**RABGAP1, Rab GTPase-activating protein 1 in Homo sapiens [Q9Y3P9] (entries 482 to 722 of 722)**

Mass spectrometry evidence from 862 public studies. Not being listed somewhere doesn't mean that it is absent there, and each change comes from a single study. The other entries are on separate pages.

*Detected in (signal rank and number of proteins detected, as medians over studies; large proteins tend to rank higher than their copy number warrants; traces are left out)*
- patient-derived glioblastoma cells [#2800 of 4100 (1 study)]
- oral squamous cell carcinoma [#3000 of 4600 (1 study)]
- T cells [#3200 of 5300 (2 studies, 3000 to 3400)]
- thoracic aorta [#3600 of 6800 (1 study)]
- THP-1 macrophages [#3300 of 5600 (3 studies, 1400 to 3400)]
- HMy2.C1R cells [#3900 of 7700 (1 study)]
- pelvis bone marrow [#3300 of 5500 (1 study)]
- HepAD38 cells [#3000 of 4400 (1 study)]
- MV4-11 cells [#3700 of 6700 (5 studies, 2500 to 4500)]
- EBC-1 cells [#3800 of 7100 (1 study)]
- myotubes [#3100 of 4800 (1 study)]
- hESC-derived organoids [#3800 of 7200 (1 study)]
- iPSC-derived cardiomyocytes [#3600 of 6400 (4 studies, 2900 to 5700)]
- urinary bladder [#3100 of 4600 (1 study)]
- skull [#3200 of 5100 (1 study)]
- SIG-M5 cells [#3500 of 5800 (1 study)]
- prostate cancer cells [#4200 of 8400 (2 studies, 3600 to 4800)]
- LS174T cells [#3600 of 6000 (1 study)]
- ES-2 cells [#3200 of 4800 (1 study)]
- MM.1S cells [#3500 of 5900 (7 studies, 770 to 3800)]
- CD4+CCR6+ T cells [#3300 of 5000 (1 study)]
- MOLM-13 cells [#4000 of 7600 (2 studies, 3400 to 4600)]
- vertebra [#3500 of 5700 (1 study)]
- KM12 cells [#3400 of 5500 (2 studies, 2400 to 4500)]
- OCI-AML2 cells [#3600 of 6100 (1 study)]
- coronary artery endothelial cells [#3200 of 4800 (2 studies, 3200 to 3300)]
- SK-N-BE(2)-C cells [#3200 of 4700 (1 study)]
- Kasumi-1 cells [#3600 of 5900 (1 study)]
- blastocyst [#3500 of 5800 (1 study)]
- EOL-1 cells [#3600 of 5900 (1 study)]
- pancreas [#3700 of 6300 (2 studies, 3400 to 4000)]
- DKFZ-BT40 cells [#3600 of 5600 (1 study)]
- Merkel cell carcinoma xenograft tumor (Homo sapiens with Mus musculus) [#4900 of 11000 (1 study)]
- myocardium [#3700 of 6000 (1 study)]
- OVSAHO cells [#3400 of 5000 (1 study)]
- KG-1a cells [#3700 of 6000 (1 study)]
- THP-1 cells [#3800 of 6100 (8 studies, middle half 3300 to 3900)]
- vertebra bone marrow [#3500 of 5400 (1 study)]
- ME-1 cells [#3600 of 5800 (1 study)]
- HEL92.1.7 cells [#3700 of 5800 (1 study)]
- OCI-AML5 cells [#3800 of 5900 (1 study)]
- articular chondrocytes [#4200 of 7200 (1 study)]
- HUVEC-CS cells [#3800 of 5900 (1 study)]
- UM-UC-3 cells [#3600 of 5200 (1 study)]
- CD8+ CAR-T cells [#4000 of 6400 (1 study)]
- A375R cells [#3800 of 5600 (1 study)]
- VL-17A cells [#4000 of 6100 (1 study)]
- MEG-01 cells [#4400 of 7300 (2 studies, 3800 to 5000)]
- trophectoderm-like cells [#4800 of 8600 (1 study)]
- liver metastasis [#4300 of 7000 (1 study)]
- PLB-985 cells [#4000 of 5900 (1 study)]
- QBI-293 cells [#4300 of 7000 (1 study)]
- leukemic stem/progenitor cells [#4600 of 7800 (1 study)]
- SU.86.86 cells [#4600 of 7900 (1 study)]
- colon cancer cells [#4100 of 6100 (1 study)]
- RCC4 cells [#4100 of 6300 (1 study)]
- mobilized peripheral blood CD34+ cells [#4700 of 8300 (1 study)]
- RS4;11 cells [#4000 of 5800 (1 study)]
- H460 cells [#4200 of 6500 (1 study)]
- choroid plexus organoids [#4300 of 6300 (1 study)]
- N/TERT-1 keratinocytes [#4500 of 6900 (1 study)]
- intestinal organoid monolayers (Homo sapiens with microbial community) [#4400 of 6300 (1 study)]
- adrenal gland [#4600 of 6900 (2 studies, 4300 to 4900)]
- LP-1 cells [#5500 of 8100 (1 study)]
- OPM-2 cells [#5500 of 8100 (1 study)]

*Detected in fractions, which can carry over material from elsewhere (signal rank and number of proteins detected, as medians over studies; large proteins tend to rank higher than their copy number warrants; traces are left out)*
- cerebral organoids, extracellular vesicles [#25 of 1300 (1 study)]
- neuroblastoma xenograft, plasma membrane [#250 of 4500 (1 study)]
- fibroblasts, cytosol [#350 of 6100 (1 study)]
- fibroblasts, cytosol (Homo sapiens with Murine respirovirus) [#380 of 5900 (1 study)]
- Huh7 cells, cytoplasm [#610 of 5700 (1 study)]
- fetal cortex cerebroids, insoluble extracellular matrix fraction [#410 of 2500 (1 study)]
- cerebral cortex, synaptoneurosomes [#820 of 5400 (1 study)]
- iPSC-derived cortical neurons, insoluble fraction [#650 of 3200 (1 study)]
- Ewing sarcoma xenograft tumors, plasma membrane (Homo sapiens with Mus musculus) [#510 of 1800 (1 study)]
- iPSC-derived motor neurons, synaptosomes [#810 of 3300 (1 study)]
- spinal cord, synaptoneurosomes [#1100 of 5500 (1 study)]
- fibroblasts, organelles (Homo sapiens with Murine respirovirus) [#1200 of 6700 (1 study)]
- HBEC34-KT cells, culture medium [#1100 of 5000 (1 study)]
- fibroblasts, organelles [#1300 of 6700 (1 study)]
- angular gyrus, sarkosyl-insoluble fraction [#2000 of 7500 (1 study)]
- A549 cells, late endosomes (Homo sapiens with Influenza A virus) [#2200 of 7200 (1 study)]

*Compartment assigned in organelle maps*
- cytosol [U2OS cells, NCI-H2009 cells, NCI-H727 cells, Flp-In 293 cells, HEK293 cells, iPSC-CMs, CFBE41o- cells, A549 cells]
- cytosol, including cytoskeleton [HCC827 cells, MCF7 cells, NCI-H322 cells]

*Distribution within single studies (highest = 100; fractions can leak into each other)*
- thyroid cancer cells 100, breast cancer cell lines 72, soft tissue cancer cell lines 70, pleura cancer cell lines 68, down to biliary tract cancer cell lines 40
- MCF7 cells 100, HCC1937 cells 67, SK-BR-3 cells 67, BT-549 cells 64, down to HCC1569 cells 47
- foreskin fibroblasts 100, embryoid bodies 49, induced pluripotent stem cells 44
- UT-7 cells 100, SKM-1 cells 89, OCI-AML3 cells 88, SET-2 cells 79, down to PL-21 cells 22
- G-361 cells 100, SH-4 cells 52, A375 cells 45, RPMI-7951 cells 34, down to SK-MEL-1 cells 25
- COR-L24 cells 100, KYSE-270 cells 84, TT cells 72, SU.86.86 cells 27
- CAL-33 cells 100, SK-N-AS cells 70, Jurkat cells 56, HEK293T cells 42
- RPE1 cells 100, HEK293T cells 73, U2OS cells 62, HCT116 cells 48
- SNU-182 cells 100, PH5CH hepatocytes 86, Huh7 cells 68, HLE cells 68, down to HuH-6 cells 34
- MCF7 cells 100, BLM cells 58, SK-MEL-147 cells 50, Jurkat cells 49, down to K562 cells 17
- Panc 10.05 cells 100, SW1990 cells 82, HPAC cells 81, PANC-1 cells 59, down to AsPC-1 cells 26
- SNU-182 cells 100, PH5CH-LTm cells 96, PH5CM-LTb1 cells 87, PH5CH cells 86, down to Huh-6 cells 34
- CaOV3 cells 100, KURAMOCHI cells 81, NIH:OVCAR-3 cells 78, SK-OV-3 cells 57, down to JHOC-5 cells 16
- fractions of neural stem cells: cytosol 100, whole 65, nucleus 19
- fractions of HEK293T cells: whole 100, microsomes 58, SEC61b-positive ER membrane vesicles 34

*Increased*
- long-term zinc treatment vs untreated [human 22Rv1 prostate cancer cells]: 2.4x (n=3)
- TGS1 knockdown vs control shRNA [human acute myeloid leukaemia cells]: 1.6x (n=3)
- BT-549 triple-negative breast cancer cells vs non-tumorigenic MCF-10A cells [human BT-549 breast cancer cells vs human MCF-10A breast epithelial cells]: 3.6x (n=9)
- SARS-CoV-2 infection (24 h) vs mock [human Calu-3 cells]: 1.6x (n=3)
- day 43 vs day 0 of differentiation [human cerebral organoids derived from stem cells]: 1.4x (n=4)
- day 70 vs day 0 of differentiation [human cerebral organoids derived from stem cells]: 1.7x (n=4)
- day 120 vs day 0 of differentiation [human cerebral organoids derived from stem cells]: 1.8x (n=4)
- cortical organoids (IDMA medium) vs undifferentiated iPSCs [10-week cortical organoids differentiated from human induced pluripotent stem cells vs human induced pluripotent stem cells (UCLiOO017-A-1 line)]: 3x (n=3)
- cortical organoids (BrainPhys medium) vs undifferentiated iPSCs [10-week cortical organoids differentiated from human induced pluripotent stem cells vs human induced pluripotent stem cells (UCLiOO017-A-1 line)]: 2.8x (n=3)
- doxycycline-induced EWSR1-FLI1 knockdown vs untreated [human EW-7 Ewing sarcoma cells with doxycycline-inducible EWSR1-FLI1 shRNA]: 1.6x (n=3)
- neoplastic parenchyma vs histologically healthy acinar parenchyma [microdissected parenchymal regions of pancreas from pancreatic ductal adenocarcinoma patients]: 2.2x (n=9)
- chronic heat stress 39 °C for 4 days vs 37 °C, Hsp90α knockout [human HEK293T cells]: 2.1x (n=3)
- chronic heat stress 39 °C for 4 days vs 37 °C, Hsp90β knockout [human HEK293T cells]: 1.7x (n=3)
- sodium butyrate plus IL-5 (5 days) vs undifferentiated [human HL-60 clone 15 cells]: quantified only in Butyrate + IL-5 (n=4)
- 25 µM mitragynine (24 h) vs DMSO vehicle [human HT-29 colorectal adenocarcinoma cells]: 2.2x (n=5)
- 50 µM mitragynine (24 h) vs DMSO vehicle [human HT-29 colorectal adenocarcinoma cells]: 2x (n=5)
- Ngn2-induced neurons (18 days) vs hiPSCs [human hiPSC-derived Ngn2-induced neurons vs human hiPSCs]: 3.1x (n=2)
- day 2 vs day 0 of neuronal differentiation [H9 human embryonic stem cells differentiating into induced neurons by NGN2 induction]: 1.4x (n=2)
- day 4 vs day 0 of neuronal differentiation [H9 human embryonic stem cells differentiating into induced neurons by NGN2 induction]: 2.3x (n=2)
- day 6 vs day 0 of neuronal differentiation [H9 human embryonic stem cells differentiating into induced neurons by NGN2 induction]: 2.7x (n=2)
- day 8 vs day 0 of neuronal differentiation [H9 human embryonic stem cells differentiating into induced neurons by NGN2 induction]: 2.9x (n=2); this study has 2 more such comparisons
- 9 days of differentiation vs undifferentiated iPSCs [human iPSC-derived NGN2-induced glial-free excitatory neurons (igNeurons) differentiated from iPSCs]: 3.9x (n=3)
- day 40 neurons vs undifferentiated iPSCs [human iPSC-derived NGN2-induced glial-free excitatory neurons (igNeurons) differentiated from iPSCs]: 3.9x (n=3)
- day 7 of neuronal induction vs undifferentiated iPSCs [human iPSC-derived cells carrying doxycycline-inducible NGN2, cultured feeder-free]: 3.1x (n=3)
- day 14 of neuronal induction vs undifferentiated iPSCs [human iPSC-derived cells carrying doxycycline-inducible NGN2, cultured feeder-free]: 3.2x (n=3)
- day 60 vs day 5 of maturation, wild type [human iPSC-derived cardiomyocytes]: 2.8x (n=3)
- day 17 of differentiation vs day 0 [human induced pluripotent stem cells differentiated into keratinocytes in culture]: 2x (n=5)
- day 3 of neuronal differentiation vs undifferentiated iPSCs [human KOLF2.1J iPSCs differentiated into neurons in culture]: 1.9x (n=5)
- day 7 of neuronal differentiation vs undifferentiated iPSCs [human KOLF2.1J iPSCs differentiated into neurons in culture]: 2.6x (n=5)
- day 10 of neuronal differentiation vs undifferentiated iPSCs [human KOLF2.1J iPSCs differentiated into neurons in culture]: 2.6x (n=5)
- day 14 of neuronal differentiation vs undifferentiated iPSCs [human KOLF2.1J iPSCs differentiated into neurons in culture]: 2.2x (n=5); this study has 2 more such comparisons
- day 3 vs day 0 of doxycycline-induced NGN3 differentiation [human NGN3-inducible iPSC-derived neurons (NGN3m line) differentiated in culture]: 1.9x (n=3)
- day 5 vs day 0 of doxycycline-induced NGN3 differentiation [human NGN3-inducible iPSC-derived neurons (NGN3m line) differentiated in culture]: 2.7x (n=3)
- differentiation day 3 (72 h) vs proliferating myoblasts (day -1) [immortalized human KM155C25 skeletal muscle satellite cells]: 1.4x (n=3)
- differentiation day 4 (96 h) vs proliferating myoblasts (day -1) [immortalized human KM155C25 skeletal muscle satellite cells]: 1.5x (n=3)
- hepatocellular carcinoma tumor vs adjacent non-tumor tissue [liver tissue from patients with hepatocellular carcinoma]: 2.2x (n=124)
- day 15 of differentiation vs day 0, wild type [human LUHMES cells differentiated towards neurons in culture]: 2.5x (n=3)
- MDA-MB-231 triple-negative breast cancer cells vs non-tumorigenic MCF-10A cells [human MDA-MB-231 breast cancer cells vs human MCF-10A breast epithelial cells]: 2.5x (n=9)
- day 10 vs day 1 of differentiation, without IGF1 [primary human myotubes differentiated in culture from skeletal muscle myoblasts in serum-free medium]: 1.5x (n=4)
- day 21 neural stem cells vs day 0 iPSCs [3D neural stem cell spheroids derived from human SBAD2 iPSCs by neural induction vs human SBAD2 induced pluripotent stem cells]: 1.5x (n=5)
- day 59 duct-like organoids vs day 13 pancreatic progenitors [pancreatic cells differentiated in vitro from human embryonic stem cell line HUES8]: 1.3x (n=3)
- STAU1 knockdown vs control [human RD embryonal rhabdomyosarcoma cells]: 1.5x (n=3)
- day 3 vs day 0 of neuronal induction, 2D culture [human ReNcell neural stem cells differentiated into neurons]: 1.4x (n=2)
- day 8 vs day 0 of neuronal induction, 2D culture [human ReNcell neural stem cells differentiated into neurons]: 1.7x (n=2)
- day 18 vs day 0 of neuronal induction, 2D culture [human ReNcell neural stem cells differentiated into neurons]: 1.4x (n=2)
- differentiated vs undifferentiated, wild type [human SH-SY5Y neuroblastoma cells]: 1.7x (n=3)
- 2 days after wounding vs 1 day after wounding [full-thickness skin biopsies from leg wounds of healthy older adults]: 1.4x (n=14)
- 7 days after wounding vs 1 day after wounding [full-thickness skin biopsies from leg wounds of healthy older adults]: 1.4x (n=14)
- MZ1-resistant vs parental [human SUM159 breast cancer cells]: 1.9x (n=4)
- Sertoli cell only syndrome vs obstructive azoospermia with normal spermatogenesis [formalin-fixed paraffin-embedded testis biopsies from men with azoospermia]: 2x (n=9)
- Semliki Forest virus infection vs mock [human THP-1 cells]: 1.7x (n=4)
- PMA-differentiated M0 macrophages vs undifferentiated THP-1 monocytes [PMA-differentiated human THP-1 macrophages vs human THP-1 cells]: 1.5x (n=3)
- 1 nM R1881 for 28 h vs DMSO [human VCaP prostate cancer cells after 2 days in hormone-deprived medium]: 1.6x (n=3)

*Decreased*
- EBV infection (4 days) vs uninfected [primary B cells isolated from human peripheral blood and cultured]: 1.3x (n=3)
- EBV infection (7 days) vs uninfected [primary B cells isolated from human peripheral blood and cultured]: 1.4x (n=3)
- EBV infection (14 days) vs uninfected [primary B cells isolated from human peripheral blood and cultured]: 1.5x (n=3)
- EBV infection (28 days) vs uninfected [primary B cells isolated from human peripheral blood and cultured]: 1.4x (n=3)
- 30 days of differentiation vs undifferentiated stem cells [human neocortex-derived neuroepithelial stem cell cultures]: 1.5x (n=3)
- 60 days of differentiation vs undifferentiated stem cells [human neocortex-derived neuroepithelial stem cell cultures]: 2.1x (n=3)
- 120 days of differentiation vs undifferentiated stem cells [human neocortex-derived neuroepithelial stem cell cultures]: 1.6x (n=2)
- AAV5 triple transfection (72 h) vs mock transfection [human FreeStyle 293-F (HEK293) suspension cells]: 1.5x (n=3)
- L444P GCase overexpression vs empty vector [human Flp-In T-REx HEK293 cells inducibly expressing V5-FLAG-tagged GCase or empty vector]: 1.3x (n=2)
- hypoxia (1% O2, 1 week) vs normoxia (21% O2) [human HEK293 wild-type cells]: 1.5x (n=3)
- HNF4A DNA-binding domain deletion vs wild type, at day 9 [hepatic progenitor cells (day 9 of differentiation) derived from human embryonic stem cells]: 1.5x (n=4)
- iPSC 201B7 vs parental dermal fibroblasts [human induced pluripotent stem cells 201B7 vs human dermal fibroblasts HDF1388 in culture]: 1.8x (n=3)
- day 4 of differentiation vs day 0 iPSCs [human Ff-I01 iPSCs differentiated into hepatocyte-like cells in 2D culture]: 1.4x (n=2)
- day 7 of differentiation vs day 0 iPSCs [human Ff-I01 iPSCs differentiated into hepatocyte-like cells in 2D culture]: 2.7x (n=3)
- day 9 of differentiation vs day 0 iPSCs [human Ff-I01 iPSCs differentiated into hepatocyte-like cells in 2D culture]: 1.9x (n=3)
- day 11 of differentiation vs day 0 iPSCs [human Ff-I01 iPSCs differentiated into hepatocyte-like cells in 2D culture]: 1.9x (n=3); this study has 3 more such comparisons
- basal-out suspension culture vs Matrigel culture, both in differentiation medium for 6 days [human jejunal enteroids derived from adult stem cells]: 2.4x (n=4)
- apical-out suspension culture vs Matrigel culture, both in differentiation medium for 6 days [human jejunal enteroids derived from adult stem cells]: 3.3x (n=4)
- 5 uM brequinar (7 days) vs DMSO [human PaTu-8902 pancreatic cancer cells]: 1.6x (n=3)
- differentiation for 10 days vs undifferentiated, wild type [human SH-SY5Y neuroblastoma cells]: 1.5x (n=3)
- chronic vs acute stimulation at day 8 [in vitro stimulated primary human T cells]: 2.5x (n=3)
- 1 mM glyoxal (48 h) vs untreated [primary human umbilical vein endothelial cells (HUVEC)]: 1.7x (n=4)
- reconditioning with whole blood vs decellularized [tissue-engineered human veins]: 1.3x (n=15)

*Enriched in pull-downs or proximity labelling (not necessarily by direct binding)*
- CAR-BirA BioID vs control construct [streptavidin pull-downs from human 16HBE bronchial epithelial cells]: 12x (n=4)
- mycBirA*-Rab11a vs mycBirA* alone [streptavidin pull-downs from human A2780 ovarian cancer cells expressing mycBirA*]: quantified only in Rab11a (n=4)
- mycBirA*-Rab25 vs mycBirA* alone [streptavidin pull-downs from human A2780 ovarian cancer cells expressing mycBirA*]: quantified only in Rab25 (n=4)
- wild-type Sec61b pull-down vs control pull-down [Sec61b pull-downs from human HEK293 cells]: quantified only in Sec61b WT (n=2)
- wild-type Sec61b pull-down with ER stress-inducing drug vs control pull-down [Sec61b pull-downs from human HEK293 cells]: quantified only in Sec61b WT + drug (n=2)
- TurboID-CFTR WT pull-down vs non-transfected cells [streptavidin pull-downs of biotinylated proteins from human HEK293 cells]: quantified only in TurboID-CFTR WT (n=4)
- APEX2-ULK1 vs APEX2 alone, both with non-targeting siRNA [APEX2 proximity-labelling streptavidin pull-downs from human HEK293 Flp-In T-REx cells]: 3.5x (n=3)
- HA-miniTurboID-DPP9 S730A pull-down vs cells without bait, both with thapsigargin [streptavidin pull-downs of biotinylated proteins from human HEK293 DPP9 knockout Flp-In T-REx cells]: 20x (n=2)
- HA-GABARAP-L2 WT pull-down vs HA-only control [anti-HA pull-downs from human HEK293T cells]: quantified only in GABARAP-L2 WT (n=3)
- HA-GABARAP-L2 S87/88A pull-down vs HA-only control [anti-HA pull-downs from human HEK293T cells]: quantified only in S87/88A (n=3)
- HA-GABARAP-L2 S87/88D pull-down vs HA-only control [anti-HA pull-downs from human HEK293T cells]: quantified only in S87/88D (n=3)
- BirA*-LSD1 pull-down vs BirA*-NLS [streptavidin pull-downs from human HEK293T cells transiently expressing BirA* fusion proteins]: 2.6x (n=3)
- HDAC1-BirA* pull-down vs BirA*-NLS [streptavidin pull-downs from human HEK293T cells transiently expressing BirA* fusion proteins]: 2.4x (n=3)
- BirA*-CoREST1 pull-down vs BirA*-NLS [streptavidin pull-downs from human HEK293T cells transiently expressing BirA* fusion proteins]: 2.4x (n=3)
- BirA*-PHF21A pull-down vs BirA*-NLS [streptavidin pull-downs from human HEK293T cells transiently expressing BirA* fusion proteins]: 3.2x (n=3)
- FLAG-GABARAPL1 pull-down vs control [anti-FLAG pull-downs from human HEK293T cells]: quantified only in GABARAPL1 WT (n=2)
- miniTurbo-CSNK1G3 (30 min biotin) vs miniTurbo-V5 alone (60 min biotin) [streptavidin pull-downs from human HEK293T cells]: quantified only in CK1γ3 bait (n=3)
- FAM134C homodimer pull-down vs Venus fragments alone [anti-GFP pull-downs from human HEK293T cells transiently expressing split-Venus fragments]: quantified only in FAM134C homodimer (n=3)
- miniTurbo-LRRK2 pull-down vs miniTurbo tag alone [miniTurbo streptavidin pull-downs from human HEK293T cells]: 4.8x (n=8)
- NUDT5 Y74F-3xFlag pull-down vs untagged control pull-down [anti-FLAG pull-downs from human HEK293T cells]: 2x (n=3, technical repeats)
- wild-type VE-cadherin-GFP pull-down vs GFP alone [anti-GFP pull-downs from lentivirally transduced human umbilical vein endothelial cells (HUVECs)]: quantified only in WT VE-cadherin (n=3)
- CCDC88A-ALK pull-down vs empty vector pull-down [affinity purifications from immortalized normal human astrocytes]: 4.2x (n=3)
- PPP1CB-ALK pull-down vs empty vector pull-down [affinity purifications from immortalized normal human astrocytes]: 3.1x (n=3)
- Kv1.3-TurboID fusion pull-down vs non-TurboID control pull-down [streptavidin pull-downs of biotinylated proteins from human Jurkat T cells]: quantified only in Kv1.3-TurboID (n=3)
- GFP-GABARAP pull-down vs GFP-3xFLAG alone [anti-GFP pull-downs from human MCF-7 cells expressing doxycycline-induced GFP-tagged proteins]: quantified only in GABARAP (n=4)
- GFP-GABARAPL2 pull-down vs GFP-3xFLAG alone [anti-GFP pull-downs from human MCF-7 cells expressing doxycycline-induced GFP-tagged proteins]: quantified only in GABARAPL2 (n=4)
- TRIM24 pull-down vs IgG [RIME pull-downs from human MCF-7 cells]: quantified only in MCF-7 TRIM24 (n=4)
- APEX2-ULK1 wild type vs APEX2 alone, both tethered to mitochondria [APEX2 proximity-labelling streptavidin pull-downs from human U2OS Flp-In T-REx cells expressing mitochondria-anchored FRB-FIS1]: 3.3x (n=3)

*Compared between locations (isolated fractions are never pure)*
- late vs early endosomes, infected without amphotericin B [Homo sapiens A549 cells]: 1.7x higher (n=3)
- density fraction 4 (endo-lysosomal-enriched EVs) vs fraction 1 (plasma membrane-enriched EVs) [extracellular vesicles isolated by density gradient from postmortem brain tissue of individuals with Alzheimer's disease]: 1.8x higher (n=8)
- nucleus vs cytosol, resting cells [Homo sapiens CD4+ T cells]: 4.2x lower (n=3)
- membrane/organelle fraction vs cytosol, resting cells [Homo sapiens CD4+ T cells]: 3.3x lower (n=3)
- isolated cerebral vessels vs bulk cortical tissue [cortical brain tissue of healthy adult humans]: 3x lower (n=4)
- exomeres vs extracellular vesicle pellet, 2D culture [conditioned medium of human DiFi colorectal cancer cells]: 10x higher (n=3)
- supermeres vs extracellular vesicle pellet, 3D culture [conditioned medium of human DiFi colorectal cancer cells]: quantified only in EV pellet 3D (n=3)
- fibroblasts vs iPSCs [Homo sapiens]: 2.3x higher (n=3)
- foreskin fibroblasts vs H9 embryonic stem cells [Homo sapiens]: 1.3x higher (n=3)
- foreskin fibroblasts vs HS980 embryonic stem cells [Homo sapiens]: 1.4x higher (n=3)
- nuclear vs cytoplasmic fraction, mock-infected [Homo sapiens foreskin fibroblasts]: 3.1x lower (n=3)
- nuclear fraction vs cytoplasmic fraction [Homo sapiens HEK293F cells]: 3.6x lower (n=4)
- microsomes vs cell lysate [human HEK293T cells expressing cleavable epitope-tagged REEP5]: 1.6x lower (n=3)
- microsomes vs cell lysate [human HEK293T cells expressing cleavable epitope-tagged SEC61b]: 1.8x lower (n=3)
- HT-29 cells vs iPSCs [Homo sapiens]: 1.4x higher (n=3)
- neurites vs somata, wild-type ZNF804A [Homo sapiens iPSC-derived cortical neurons]: 2x higher (n=5)
- KURAMOCHI vs OVSAHO cells [Homo sapiens]: 3.1x higher (n=6)
- nucleus vs whole cell input [human neural stem cells]: 3.6x lower (n=4)
- nucleus vs cytosol [human neural stem cells]: 5.4x lower (n=4)
- hSYN1::dTomato+ neurons vs SOX2::EGFP+ progenitors at day 60 [Homo sapiens]: 1.3x higher (n=3)
- ductal organoids vs exocrine tissue [Homo sapiens]: 2.6x higher (n=2)
- RKO cells vs iPSCs [Homo sapiens]: 1.6x higher (n=3)

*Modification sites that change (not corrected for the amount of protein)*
- S360 phosphorylation (Q9Y3P9): CRP-XL (10 µg/ml, 5 min) vs resting [washed blood platelets from healthy adult volunteers]: 4.1x higher (n=5)
- S360 phosphorylation (Q9Y3P9): long-term estrogen-deprived (LTED) vs parental, both serum-starved and unstimulated [human MCF7 breast cancer cells]: 6.4x higher (n=3)
- S360 phosphorylation (Q9Y3P9): tamoxifen-resistant (TAMR) vs parental, both serum-starved and unstimulated [human MCF7 breast cancer cells]: 9.7x higher (n=3)
- S360 phosphorylation (Q9Y3P9): copanlisib plus subasumstat (24 h) vs vehicle control (24 h) [human pancreatic ductal adenocarcinoma cells]: 1.7x higher (n=3)
- S42 phosphorylation (Q9Y3P9): CRP-XL (10 µg/ml, 5 min) vs resting [washed blood platelets from healthy adult volunteers]: 1.5x lower (n=5)
- S42 phosphorylation (Q9Y3P9): monkeypox virus infection (24 h) vs mock [human foreskin fibroblast HFF-1 cells]: 1.6x higher (n=5)
- S42 phosphorylation (Q9Y3P9): DYRK1B-SFB overexpression (doxycycline, 36 h) vs DYRK1B control line [human RPE1 epithelial cells]: 1.5x higher (n=2)
- S491 phosphorylation (Q9Y3P9): 30 min anti-IgM stimulation vs unstimulated, both with DMSO solvent [human BL-2 Burkitt lymphoma cells]: 1.5x lower (n=2)
- S491 phosphorylation (Q9Y3P9): MRTX1257 (72 h) vs DMSO [human NCI-H358 lung cancer cells]: 1.6x higher (n=4)
- S491 phosphorylation (Q9Y3P9): DYRK1B-SFB overexpression (doxycycline, 36 h) vs DYRK1B control line [human RPE1 epithelial cells]: 2.5x higher (n=2)
- T137 phosphorylation (Q9Y3P9): 10% serum (10 min) vs untreated [human BT-474 cells]: 5.7x higher (n=4)
- T488 phosphorylation (Q9Y3P9): DYRK1A(WT)-SFB overexpression vs parental [human RPE-1 retinal pigment epithelial cells]: 2.2x higher (n=4)
- T488 phosphorylation (Q9Y3P9): kinase-dead DYRK1A(K188R)-SFB vs wild-type DYRK1A-SFB overexpression [human RPE-1 retinal pigment epithelial cells]: 2.6x lower (n=4)
- T996 phosphorylation (Q9Y3P9): 10% serum (10 min) vs untreated [human MIA PaCa-2 cells]: 3.5x lower (n=4)
- T996 phosphorylation (Q9Y3P9): vvDD-IL2 vaccinia virus infection vs mock [human PANC-1 pancreatic carcinoma cells]: 1.8x lower (n=4)
- T996 phosphorylation (Q9Y3P9): okadaic acid vs untreated [human retinal pigment epithelial cells]: 1.4x lower (n=3)
- T996 phosphorylation (Q9Y3P9): 10 µM L41 (72 h) vs untreated [human U251 glioblastoma cells]: 1.7x lower (n=4)